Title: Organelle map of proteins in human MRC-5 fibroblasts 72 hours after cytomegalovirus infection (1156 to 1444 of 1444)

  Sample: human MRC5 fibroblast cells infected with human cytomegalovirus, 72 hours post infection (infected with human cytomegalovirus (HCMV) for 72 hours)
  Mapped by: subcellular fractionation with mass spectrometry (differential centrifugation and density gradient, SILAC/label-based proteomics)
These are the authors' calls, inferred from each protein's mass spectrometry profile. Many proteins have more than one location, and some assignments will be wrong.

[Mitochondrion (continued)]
Gene	Note
SPATA20	annotated in UniProt as secreted
SPR	annotated in UniProt as cytoplasm
SPRYD4	
SSBP1	
STOML2	
SUCLA2	
SUCLG1	
SUOX	
SUPV3L1	
SYNJ2BP	
TAMM41	
TARS2	
TBRG4	
TFAM	
TFB1M	
TFB2M	
TIMM10	
TIMM21	
TIMM23B	
TIMM29	
TIMM44	
TIMM50	
TIMM8B	
TIMM9	
TMEM11	
TMEM126A	
TMEM65	
TMEM70	
TOMM22	
TOMM40	
TOMM5	
TRAP1	
TRMT10C	
TRMT61B	
TRNT1	
TSFM	
TSPO	
TST	
TTC19	
TUFM	
TXNRD2	
UQCC1	
UQCC2	
UQCC4	
UQCRB	
VDAC2	
VDAC3	
VWA8	
WARS2	
YARS2	
YBEY	annotated in UniProt as nucleus
YME1L1	

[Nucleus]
Gene name	Note
BAG2	
DDX17	
DDX5	
DHX9	
DNAJA1	
DNAJA2	annotated in UniProt as membrane
DNAJB1	
DNAJB6	
EIF2AK2	
EIF4A3	
FNDC3B	annotated in UniProt as membrane
FXR1	
HNRNPA2B1	
HNRNPA3	
HNRNPF	
HNRNPH1	
HNRNPH3	
HNRNPK	
HNRNPL	
HNRNPM	
HNRNPU	
HSPB8	
MATR3	
MCM2	
NES	
PAPSS2	
PPIG	
PRKDC	
PRPF19	
RPL14	annotated in UniProt as cytoplasm
RPL21	annotated in UniProt as cytoplasm and cytosol
RPL3	
RPL37A	annotated in UniProt as cytoplasm
RPS16	
RPS18	annotated in UniProt as cytoplasm
RPS26	annotated in UniProt as cytoplasm and cytosol
RPS3	
SRSF9	
TARDBP	
TRIM28	
XRCC6	

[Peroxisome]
Gene	Note
ABCD1	
ABCD3	
ACAA1	
ACAD11	
ACOT8	
ACOX1	
ACOX3	
ACP1	annotated in UniProt as cytoplasm
AGPS	
CAT	
CROT	
DECR2	
DHRS4	
EHHADH	
FBLN1	annotated in UniProt as secreted and extracellular space
GNPAT	
HSD17B4	
LONP2	
PAFAH2	annotated in UniProt as cytoplasm and membrane
PEX11B	
PEX13	
PEX14	
PEX3	
RPL18	annotated in UniProt as cytoplasm and cytosol
SCP2	
TOP2A	annotated in UniProt as cytoplasm and nucleus

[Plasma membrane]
Gene	Note
ABCC1	
ABCC4	
ADA	
ADAM9	
ADGRE5	
ALCAM	
ANPEP	
ANTXR2	
AP2A2	
APH1A	annotated in UniProt as endoplasmic reticulum and Golgi
ATP1A1	
ATP1B1	
ATP1B3	
ATP2B1	
ATP2B4	
ATP6V1B2	
ATP6V1C1	annotated in UniProt as cytoplasmic vesicle and secretory vesicle
ATP6V1E1	
ATP6V1G1	
B2M	
BASP1	
BCAM	
BST1	
BTN2A1	
CACNA2D1	
CADM1	
CALHM5	
CALM1	annotated in UniProt as cytoplasm and cytoskeleton
CAPN5	
CAPZA2	
CAV1	
CAVIN1	
CAVIN2	annotated in UniProt as cytoplasm and cytosol
CD109	
CD151	
CD276	
CD47	
CD55	
CD58	
CD81	
CD9	
CDC42	
CDCP1	
CLTA	annotated in UniProt as cytoplasmic vesicle membrane and membrane
CLTC	annotated in UniProt as cytoplasmic vesicle membrane and membrane
CNDP2	annotated in UniProt as cytoplasm
CTNNA1	
CTNNB1	
CYBRD1	
DAG1	
DLG1	
DNAJC5	
DPP4	
ENG	
ENPP1	
EPB41L5	
EPHA2	
F3	
FAM234A	
FAP	
FAS	
FLNA	annotated in UniProt as cytoplasm and cell cortex
FLOT1	
FLOT2	
GNA11	
GNA13	
GNAI1	
GNAI2	
GNAI3	
GNAQ	
GNAS	
GNB2	
GNB4	
GNG12	
GNG5	
GOLGA7	annotated in UniProt as Golgi
GOT1	annotated in UniProt as cytoplasm
HGS	annotated in UniProt as cytoplasm and early endosome membrane
HLA-B	
HSPA8	
ICAM1	
ITGA1	
ITGA2	
ITGA3	
ITGA5	
ITGAV	
ITGB1	
ITGB5	
ITGB6	
KRAS	
LDHB	annotated in UniProt as cytoplasm and mitochondrion
LGALS3	
LGALS8	annotated in UniProt as cytoplasmic vesicle and cytoplasm
LPAR1	
MEAK7	
MME	
MOB1A	
MPZL1	
MYOF	
NAPG	
NCL	annotated in UniProt as nucleus and nucleolus
NEDD8	annotated in UniProt as nucleus
NF2	annotated in UniProt as cell projection and filopodium membrane
NHERF2	
NPTN	
NT5E	
OCC1	
PALS2	
PDCD6IP	
PICALM	
PLAUR	
PLPP1	
PLPP3	
PLSCR1	
PLXNB2	
PODXL	
PRNP	
PSMB7	annotated in UniProt as cytoplasm and nucleus
PTK7	
PTMS	
PVR	
RAB18	
RAB1B	annotated in UniProt as cytoplasm and membrane
RAB35	
RAC1	
RALA	
RALB	
RAP1A	
RAP1B	
RECK	
REEP5	annotated in UniProt as endoplasmic reticulum and sarcoplasmic reticulum membrane
RFTN1	
RGS19	
RHOA	
RP2	
RRBP1	annotated in UniProt as endoplasmic reticulum
S100A13	
SCAMP2	annotated in UniProt as Golgi and recycling endosome membrane
SEMA7A	
SEPTIN11	annotated in UniProt as cytoplasm and cytoskeleton
SEPTIN2	annotated in UniProt as cytoplasm and cytoskeleton
SEPTIN7	annotated in UniProt as cytoplasm and chromosome
SKP1	
SLC12A7	
SLC16A1	
SLC16A3	
SLC1A4	
SLC20A1	
SLC2A1	
SLC30A1	
SLC3A2	
SLC41A3	annotated in UniProt as mitochondrion
SLC4A2	
SLC7A1	
SLC9A1	
SNAP23	
SNTB2	
STX3	
STX4	
STXBP3	
TEX264	annotated in UniProt as endoplasmic reticulum and cytoplasmic vesicle
THY1	
TMEM119	
TPBG	
TXN	
UBE2G2	annotated in UniProt as endoplasmic reticulum and lipid droplet
UBE2L3	annotated in UniProt as nucleus and cytoplasm
UTRN	
VAMP5	
YKT6	annotated in UniProt as cytoplasm and cytosol